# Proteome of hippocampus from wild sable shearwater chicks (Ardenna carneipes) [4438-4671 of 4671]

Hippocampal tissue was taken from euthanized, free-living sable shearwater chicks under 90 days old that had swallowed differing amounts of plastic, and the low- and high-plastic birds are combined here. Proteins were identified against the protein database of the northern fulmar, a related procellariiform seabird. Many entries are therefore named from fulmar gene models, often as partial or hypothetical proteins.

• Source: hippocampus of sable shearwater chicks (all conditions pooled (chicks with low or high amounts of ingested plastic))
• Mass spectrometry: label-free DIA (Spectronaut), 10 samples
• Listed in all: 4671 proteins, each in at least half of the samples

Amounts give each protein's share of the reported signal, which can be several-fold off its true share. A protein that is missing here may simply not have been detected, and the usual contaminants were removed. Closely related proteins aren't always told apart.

LOW QUALITY PROTEIN: ephrin type-A receptor 3-like, partial (XP_009580313.1): 6 ppm; treacle protein, partial (XP_009578711.1): 6 ppm; Protein Smaug 1, partial (KFV98052.1): 6 ppm; hypothetical protein N327_05761, partial (KFV89159.1): 5.9 ppm; kalirin-like, partial (XP_009583841.1): 5.9 ppm; Sodium-driven chloride bicarbonate exchanger, partial (KFV97973.1): 5.9 ppm; Ras-related protein Rab-40C, partial (KFV97420.1): 5.8 ppm; Serine/threonine-protein kinase LMTK2, partial (KFV94576.1): 5.8 ppm; Cytosolic 5'-nucleotidase 1B, partial (KFW05562.1): 5.8 ppm, found in 9 of 10; Ras-specific guanine nucleotide-releasing factor RalGPS1, partial (KFW06097.1): 5.8 ppm; APC membrane recruitment protein 2, partial (KFW09620.1): 5.8 ppm; neuroblastoma-amplified sequence-like, partial (XP_009571201.1): 5.8 ppm; protein Hook homolog 3, partial (XP_009576575.1): 5.8 ppm; Putative lysosomal acid lipase/cholesteryl ester hydrolase, partial (KFV96128.1): 5.8 ppm; RELT-like protein 2 (XP_009582674.1): 5.7 ppm; ADP-ribosylation factor-binding protein GGA1, partial (KFW05427.1): 5.7 ppm; F-box/WD repeat-containing protein 11, partial (KFV94741.1): 5.7 ppm; cytoplasmic dynein 1 intermediate chain 1, partial (XP_009573657.1): 5.7 ppm; protein LSM12 homolog, partial (XP_009584925.1): 5.7 ppm.
DEP domain-containing protein 5 (KFV93065.1): 5.7 ppm; retinal dehydrogenase 2-like, partial (XP_009572873.1): 5.6 ppm; breakpoint cluster region protein-like, partial (XP_009575988.1): 5.6 ppm; protein PAT1 homolog 1, partial (XP_009572715.1): 5.6 ppm; Zinc transporter ZIP10, partial (KFV94725.1): 5.6 ppm; WD repeat-containing protein 82, partial (KFV89017.1): 5.6 ppm; Phytanoyl-CoA dioxygenase domain-containing protein 1 (KFW03396.1): 5.6 ppm; complement component receptor 1-like protein, partial (XP_009574658.1): 5.5 ppm, found in 8 of 10; Nucleoporin NUP188, partial (KFW11312.1): 5.5 ppm; serine/arginine-rich splicing factor 4, partial (XP_009581271.1): 5.5 ppm; Ankyrin repeat and death domain-containing protein 1A, partial (KFV96426.1): 5.5 ppm; laminin subunit alpha-2-like, partial (XP_009583312.1): 5.5 ppm; Regulator of microtubule dynamics protein 1, partial (KFV97699.1): 5.4 ppm; Myeloid protein 1, partial (KFW09828.1): 5.4 ppm; LOW QUALITY PROTEIN: uncharacterized family 31 glucosidase KIAA1161 homolog, partial (XP_009584103.1): 5.4 ppm; TBC1 domain family member 22B, partial (KFW01918.1): 5.4 ppm; LOW QUALITY PROTEIN: vascular non-inflammatory molecule 3-like (XP_009576313.1): 5.4 ppm; Sorting nexin-18, partial (KFV99963.1): 5.3 ppm; poly (XP_009580413.1): 5.3 ppm.
LOW QUALITY PROTEIN: integrin beta-4, partial (XP_009582649.1): 5.3 ppm; ryanodine receptor 3-like, partial (XP_009574783.1): 5.3 ppm; Tetratricopeptide repeat protein 38, partial (KFW11845.1): 5.3 ppm; E3 ubiquitin-protein ligase HECW2, partial (XP_009585074.1): 5.2 ppm; DCN1-like 5, partial (KFV89039.1): 5.2 ppm; endoribonuclease Dicer, partial (XP_009575579.1): 5.2 ppm; cadherin-11-like (XP_009586511.1): 5.2 ppm; Pleckstrin homology domain-containing family A member 7, partial (KFW04149.1): 5.2 ppm; DENN domain-containing protein 4C (KFV99955.1): 5.2 ppm; Vacuolar protein sorting-associated protein 13D, partial (KFW06873.1): 5.2 ppm; Multidrug resistance-associated protein 1, partial (KFW11237.1): 5.2 ppm; synaptotagmin-6-like, partial (XP_009572818.1): 5.2 ppm; Zinc finger X-chromosomal protein, partial (KFV94691.1): 5.1 ppm; Mitogen-activated protein kinase 12, partial (KFV90310.1): 5.1 ppm; protein Smaug homolog 1-like, partial (XP_009585353.1): 5.1 ppm; WD and tetratricopeptide repeats protein 1 (KFW07293.1): 5.1 ppm; Pleckstrin homology-like domain family B member 2, partial (KFV98264.1): 5.1 ppm; Terminal uridylyltransferase 7, partial (KFV97605.1): 5.1 ppm; LOW QUALITY PROTEIN: melanoma inhibitory activity protein 3-like, partial (XP_009584080.1): 5 ppm.
adseverin, partial (XP_009578286.1): 5 ppm; Nucleoporin SEH1, partial (KFW10628.1): 5 ppm; alpha-1,2-mannosyltransferase ALG9-like, partial (XP_009573825.1): 4.9 ppm; Nucleoporin NUP53, partial (KFV92048.1): 4.8 ppm; Sn1-specific diacylglycerol lipase beta, partial (KFV93946.1): 4.8 ppm; Protein-L-isoaspartate(D-aspartate) O-methyltransferase (KFV93963.1): 4.8 ppm; Protein arginine N-methyltransferase 3, partial (KFW06058.1): 4.8 ppm; Zinc finger MYND domain-containing protein 11 (KFW00146.1): 4.8 ppm; disheveled-associated activator of morphogenesis 2 (XP_009571130.1): 4.8 ppm; ATP-dependent RNA helicase DDX18, partial (KFV99773.1): 4.7 ppm; HEAT repeat-containing protein 3, partial (KFW03154.1): 4.7 ppm; Cyclin-dependent kinase 12 (KFW07136.1): 4.7 ppm; 25-hydroxycholesterol 7-alpha-hydroxylase, partial (KFW08825.1): 4.7 ppm; LOW QUALITY PROTEIN: cytosolic carboxypeptidase 1, partial (XP_009585268.1): 4.7 ppm; inositol monophosphatase 3, partial (XP_009577123.1): 4.7 ppm; Osteoclast-stimulating factor 1, partial (KFW01863.1): 4.7 ppm; TBC1 domain family member 13, partial (KFV96310.1): 4.6 ppm; Uracil-DNA glycosylase, partial (KFV91822.1): 4.6 ppm; conserved oligomeric Golgi complex subunit 2, partial (XP_009583051.1): 4.6 ppm.
Transcription elongation factor B polypeptide 3, partial (KFV89898.1): 4.6 ppm; Transmembrane prolyl 4-hydroxylase, partial (KFV94087.1): 4.6 ppm; Zinc finger SWIM domain-containing protein 8 (KFV98490.1): 4.6 ppm; WD repeat-containing protein 17, partial (KFW04651.1): 4.6 ppm; insulin-like growth factor 1 receptor, partial (XP_009573515.1): 4.6 ppm; LOW QUALITY PROTEIN: villin-1-like, partial (XP_009585446.1): 4.5 ppm, found in 9 of 10; Glomulin, partial (KFW02700.1): 4.5 ppm; Apoptotic protease-activating factor 1, partial (KFW07040.1): 4.5 ppm; Ankycorbin, partial (KFV99554.1): 4.5 ppm; serine/threonine-protein kinase WNK3-like, partial (XP_009571114.1): 4.5 ppm; Ras-GEF domain-containing family member 1A, partial (KFW06402.1): 4.5 ppm; leucine-rich repeat-containing protein 75B, partial (XP_009582253.1): 4.4 ppm; Centrosomal protein of 97 kDa, partial (KFW10171.1): 4.4 ppm; unconventional myosin-IXa, partial (XP_009585270.1): 4.4 ppm; uridine-cytidine kinase-like 1 (XP_009573497.1): 4.4 ppm; LOW QUALITY PROTEIN: intraflagellar transport protein 74 homolog (XP_009585032.1): 4.4 ppm; Activity-dependent neuroprotector homeobox protein (KFV97334.1): 4.4 ppm; Pre-mRNA-splicing factor SYF2, partial (KFV95871.1): 4.4 ppm; LOW QUALITY PROTEIN: OTU domain-containing protein 7B-like, partial (XP_009575348.1): 4.4 ppm.
niban-like protein 1, partial (XP_009585016.1): 4.3 ppm; S-adenosylmethionine mitochondrial carrier protein, partial (KFW07800.1): 4.3 ppm; Testis-expressed sequence 2 protein, partial (KFW01121.1): 4.3 ppm; Serine/threonine-protein kinase 10, partial (KFW07137.1): 4.3 ppm; Nuclear factor 1 A-type, partial (KFV99052.1): 4.3 ppm; Protein tyrosine phosphatase domain-containing protein 1, partial (KFV89909.1): 4.3 ppm; CCR4-NOT transcription complex subunit 10, partial (KFV90998.1): 4.2 ppm; mitogen-activated protein kinase kinase kinase 7-like (XP_009580443.1): 4.2 ppm; Spermatid perinuclear RNA-binding protein, partial (KFW11072.1): 4.2 ppm; hypothetical protein N327_11527, partial (KFV95517.1): 4.2 ppm; NADPH-dependent diflavin oxidoreductase 1 (KFV98562.1): 4.2 ppm; integrin alpha-1, partial (XP_009577508.1): 4.2 ppm, found in 9 of 10; Acetyl-coenzyme A transporter 1, partial (KFW07905.1): 4.1 ppm; COMM domain-containing protein 5, partial (KFV89300.1): 4.1 ppm; Protein FAM135A, partial (KFW10414.1): 4.1 ppm; mitochondrial tRNA-specific 2-thiouridylase 1, partial (XP_009582834.1): 4.1 ppm; hypothetical protein N327_00955, partial (KFW01330.1): 4.1 ppm; Ferritin heavy chain, partial (KFW06364.1): 4.1 ppm; PCI domain-containing protein 2 (XP_009584829.1): 4.1 ppm.
TBC1 domain family member 23, partial (KFV91061.1): 4.1 ppm; Sodium channel protein type 2 subunit alpha, partial (KFW11054.1): 4.1 ppm; Methylosome subunit pICln, partial (KFV95579.1): 4.1 ppm; protocadherin Fat 3 (XP_009577001.1): 4 ppm; nucleolar and coiled-body phosphoprotein 1, partial (XP_009576277.1): 4 ppm; E3 ubiquitin-protein ligase KCMF1, partial (KFW05347.1): 4 ppm; Kelch-like 4 (KFV98462.1): 4 ppm, found in 9 of 10; YTH domain-containing protein 1, partial (KFW10948.1): 4 ppm; lys-63-specific deubiquitinase BRCC36 (XP_009586048.1): 4 ppm; calcium/calmodulin-dependent 3',5'-cyclic nucleotide phosphodiesterase 1C-like, partial (XP_009572703.1): 3.9 ppm; Rho guanine nucleotide exchange factor 18, partial (KFW08043.1): 3.9 ppm; Focadhesin, partial (KFW01241.1): 3.9 ppm; adenomatous polyposis coli protein-like, partial (XP_009582821.1): 3.9 ppm; WD repeat-containing protein 70, partial (XP_009584164.1): 3.9 ppm, found in 9 of 10; sodium/hydrogen exchanger 7, partial (XP_009578466.1): 3.8 ppm; syntaxin-2 isoform X1 (XP_009582805.1): 3.8 ppm; LOW QUALITY PROTEIN: PAB-dependent poly(A)-specific ribonuclease subunit PAN2, partial (XP_009581214.1): 3.8 ppm, found in 9 of 10; Zinc finger protein 512B, partial (KFW05332.1): 3.8 ppm; TBC1 domain family member 1, partial (KFW06861.1): 3.8 ppm.
receptor-type tyrosine-protein phosphatase R-like, partial (XP_009576452.1): 3.8 ppm; coatomer subunit epsilon, partial (XP_009585381.1): 3.8 ppm, found in 8 of 10; SRSF protein kinase 2, partial (KFV97543.1): 3.8 ppm; C-X-C motif chemokine 14, partial (KFV90090.1): 3.7 ppm; Zinc finger protein 598, partial (KFW04326.1): 3.7 ppm; Cleavage stimulation factor subunit 3, partial (KFV94240.1): 3.7 ppm; Chromosome alignment-maintaining phosphoprotein 1 (KFW08557.1): 3.7 ppm; Hematological and neurological expressed 1-like, partial (KFV95270.1): 3.7 ppm; Zinc finger E-box-binding homeobox 2, partial (KFW04761.1): 3.6 ppm; Fatty acid desaturase 1, partial (KFV95470.1): 3.6 ppm; LOW QUALITY PROTEIN: spermatogenesis-associated protein 5-like protein 1, partial (XP_009584547.1): 3.6 ppm; GPI ethanolamine phosphate transferase 2-like, partial (XP_009576186.1): 3.6 ppm; Bone morphogenetic protein receptor type-2, partial (KFW11142.1): 3.6 ppm; Tubulin-specific chaperone cofactor E-like, partial (KFW10851.1): 3.6 ppm; utrophin-like, partial (XP_009573245.1): 3.5 ppm; Retinal dehydrogenase 2, partial (KFV92981.1): 3.5 ppm; neuropilin-2-like, partial (XP_009573412.1): 3.5 ppm, found in 9 of 10; Signal transducing adapter molecule 2, partial (KFV91800.1): 3.5 ppm; myosin-3, partial (XP_009580358.1): 3.5 ppm.
E3 ubiquitin-protein ligase UBR1, partial (XP_009585952.1): 3.5 ppm; Proteasomal ATPase-associated factor 1, partial (KFW11776.1): 3.5 ppm; fragile X mental retardation syndrome-related protein 1-like, partial (XP_009585567.1): 3.5 ppm; elongator complex protein 1, partial (XP_009572694.1): 3.4 ppm; kalirin-like, partial (XP_009574090.1): 3.4 ppm; cellular nucleic acid-binding protein isoform X4 (XP_009586416.1): 3.4 ppm; EH domain-binding protein 1-like, partial (XP_009571721.1): 3.4 ppm; serine/threonine-protein kinase Sgk3 (XP_009586389.1): 3.4 ppm; ankyrin repeat domain-containing protein 17, partial (XP_009576501.1): 3.4 ppm; LOW QUALITY PROTEIN: inactive ubiquitin carboxyl-terminal hydrolase 54 (XP_009584486.1): 3.4 ppm; Leucine-rich repeats and immunoglobulin-like domains protein 1, partial (KFW07799.1): 3.4 ppm; S phase cyclin A-associated protein in the endoplasmic reticulum-like (XP_009586186.1): 3.3 ppm; tyrosine-protein kinase Tec, partial (XP_009576208.1): 3.3 ppm; Nuclear pore complex protein Nup88, partial (KFV94204.1): 3.3 ppm; Leucine-rich repeat-containing protein 8D (KFV93202.1): 3.3 ppm; LOW QUALITY PROTEIN: high mobility group protein 20A (XP_009580182.1): 3.2 ppm; Leucine-rich repeat and calponin homology domain-containing protein 1, partial (KFV93938.1): 3.2 ppm; NHS-like protein 1, partial (XP_009581048.1): 3.2 ppm; Cytoplasmic dynein 2 light intermediate chain 1, partial (KFW00855.1): 3.2 ppm.
Collagen alpha-1(VI) chain, partial (KFW03041.1): 3.2 ppm, found in 9 of 10; Multiple inositol polyphosphate phosphatase 1, partial (KFV89984.1): 3.2 ppm; LOW QUALITY PROTEIN: protein RRP5 homolog (XP_009574119.1): 3.2 ppm, found in 8 of 10; Centrin-1, partial (KFV99603.1): 3.1 ppm; Protein CASC4, partial (KFV89226.1): 3.1 ppm; WASH complex subunit 7-like, partial (XP_009571475.1): 3.1 ppm; Centrosomal protein of 290 kDa, partial (KFV98718.1): 3.1 ppm; LOW QUALITY PROTEIN: dystrophin-related protein 2-like (XP_009582726.1): 3 ppm; hypothetical protein N327_07923, partial (KFV97305.1): 3 ppm, found in 7 of 10; desmin-like, partial (XP_009574086.1): 3 ppm, found in 9 of 10; signal peptide, CUB and EGF-like domain-containing protein 2, partial (XP_009579232.1): 3 ppm; ecotropic viral integration site 5 protein homolog (XP_009582860.1): 2.9 ppm; LOW QUALITY PROTEIN: E3 ubiquitin-protein ligase ZFP91-like (XP_009580812.1): 2.9 ppm; Apoptosis-stimulating of p53 protein 2, partial (KFW06940.1): 2.9 ppm; Dymeclin, partial (KFV99481.1): 2.9 ppm; Tetratricopeptide repeat protein 21B, partial (KFW04671.1): 2.9 ppm; N-acetyltransferase 10, partial (KFW11972.1): 2.8 ppm; ELMO domain-containing protein 1, partial (XP_009572539.1): 2.8 ppm; Zinc finger and BTB domain-containing protein 18 (KFW06212.1): 2.7 ppm, found in 8 of 10.
TBC1 domain family member 5-like (XP_009572950.1): 2.7 ppm, found in 9 of 10; rab GTPase-activating protein 1-like, partial (XP_009579953.1): 2.7 ppm; Complement C1q tumor necrosis factor-related protein 4, partial (KFV97366.1): 2.6 ppm; H/ACA ribonucleoprotein complex subunit 4-like (XP_009585029.1): 2.6 ppm; Immunoglobulin superfamily member 11, partial (KFW09461.1): 2.6 ppm; echinoderm microtubule-associated protein-like 5, partial (XP_009582267.1): 2.6 ppm; coagulation factor XIII A chain, partial (XP_009584197.1): 2.5 ppm, found in 9 of 10; Peroxisomal acyl-coenzyme A oxidase 3, partial (KFV96745.1): 2.5 ppm; laminin subunit alpha-2-like, partial (XP_009576401.1): 2.5 ppm; CTP synthase 2-like (XP_009572196.1): 2.5 ppm; Protein FAM65A, partial (KFW07056.1): 2.5 ppm; hypothetical protein N327_05263, partial (KFV99338.1): 2.5 ppm; Insulin receptor substrate 1, partial (KFW01031.1): 2.4 ppm; FH2 domain-containing protein 1, partial (KFW06816.1): 2.4 ppm; Glucoside xylosyltransferase 1, partial (KFW10102.1): 2.3 ppm; KFV97932.1: 2.2 ppm; inositol 1,4,5-trisphosphate receptor type 2-like, partial (XP_009576923.1): 2.1 ppm; Phosphatidylinositol 4-phosphate 5-kinase type-1 beta, partial (KFV91554.1): 2.1 ppm; Integrin alpha-1, partial (KFV89460.1): 2.1 ppm, found in 9 of 10.
probable G-protein coupled receptor 123, partial (XP_009584398.1): 2.1 ppm; Serpin B6 (KFW01409.1): 2.1 ppm; Nucleoside diphosphate kinase 7, partial (KFW00650.1): 2.1 ppm; PH-interacting protein-like, partial (XP_009576523.1): 2 ppm; zinc finger protein 2 homolog, partial (XP_009574400.1): 2 ppm; complement factor H-like, partial (XP_009571686.1): 1.9 ppm; Ceruloplasmin, partial (KFV89248.1): 1.9 ppm, found in 7 of 10; Complement C5, partial (KFV99102.1): 1.8 ppm; KIF1-binding protein, partial (KFV89367.1): 1.8 ppm, found in 9 of 10; Protein dopey-1, partial (KFV89441.1): 1.7 ppm; thrombospondin type-1 domain-containing protein 7A-like, partial (XP_009586453.1): 1.7 ppm; Transducin beta-like 2, partial (KFV97242.1): 1.7 ppm; RNA polymerase II elongation factor ELL, partial (KFW07352.1): 1.6 ppm; Mitochondrial import inner membrane translocase subunit Tim9 (KFV90937.1): 1.6 ppm, found in 9 of 10; LOW QUALITY PROTEIN: tyrosine-protein kinase SYK-like, partial (XP_009573126.1): 1.5 ppm, found in 9 of 10; Exportin-6, partial (KFW08374.1): 1.4 ppm; Spermatogenesis-associated protein 5, partial (KFW10192.1): 1.4 ppm; Frizzled-3, partial (KFW02283.1): 1 ppm; Ras-related GTP-binding protein C, partial (KFW08023.1): 0.98 ppm.
O-phosphoseryl-tRNA(Sec) selenium transferase, partial (KFV98231.1): 0.89 ppm; Histone deacetylase 9, partial (KFW10142.1): 0.79 ppm, found in 5 of 10; LOW QUALITY PROTEIN: hexokinase-2-like (XP_009578562.1): 0.69 ppm, found in 9 of 10; protein shisa-9-like (XP_009586406.1): 0.67 ppm, found in 9 of 10; zinc finger protein 318 (XP_009571668.1): 0.67 ppm; LOW QUALITY PROTEIN: scaffold attachment factor B2-like, partial (XP_009572994.1): 0.66 ppm.